Title: CAMK2B (calcium/calmodulin-dependent protein kinase II beta) in Equus caballus

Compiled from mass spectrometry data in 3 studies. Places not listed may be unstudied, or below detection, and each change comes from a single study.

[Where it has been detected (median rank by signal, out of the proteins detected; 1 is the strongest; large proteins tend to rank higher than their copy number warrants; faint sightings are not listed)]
right ventricle	rank 1100 of 4600 (1 study)
left ventricle	rank 1200 of 3600 (2 studies, 930 to 1400)
right atrium	rank 1700 of 3900 (2 studies, 1600 to 1800)
left atrium	rank 1700 of 3100 (3 studies, 1300 to 2000)